**Chlorocebus sabaeus DHX9 (DExH-box helicase 9) [A0A0D9RJE1]**

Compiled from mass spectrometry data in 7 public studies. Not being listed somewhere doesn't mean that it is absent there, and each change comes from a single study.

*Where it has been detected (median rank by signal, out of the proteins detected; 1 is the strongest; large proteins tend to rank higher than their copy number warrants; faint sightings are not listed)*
- COS-7 cells | rank 83 of 7900 (1 study)
- Vero E6 cells | rank 100 of 5100 (2 studies, 48 to 160)
- Vero E6 cells (Chlorocebus sabaeus with Severe acute respiratory syndrome coronavirus 2) | rank 88 of 2900 (6 studies, 40 to 250)